**Tb927.5.2790 mitochondrial DNA polymerase beta-PAK in Trypanosoma brucei**

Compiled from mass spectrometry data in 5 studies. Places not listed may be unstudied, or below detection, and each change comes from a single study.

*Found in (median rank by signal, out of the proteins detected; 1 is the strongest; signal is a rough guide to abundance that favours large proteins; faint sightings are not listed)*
- bloodstream form [rank 1900 of 3900 (1 study)]
- cultured cells [rank 2100 of 3700 (3 studies, 1400 to 2400)]

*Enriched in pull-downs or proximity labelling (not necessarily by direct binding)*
- Alba4::APEX2 pull-down vs parental line without tag, late infection — streptavidin pull-downs after APEX2 proximity labelling in Trypanosoma brucei bloodstream forms purified from infected mice — 3x (n=3)
- Alba4::APEX2 pull-down in TbDYRK knockout vs parental line without tag, late infection — streptavidin pull-downs after APEX2 proximity labelling in Trypanosoma brucei bloodstream forms purified from infected mice — 3.3x (n=3)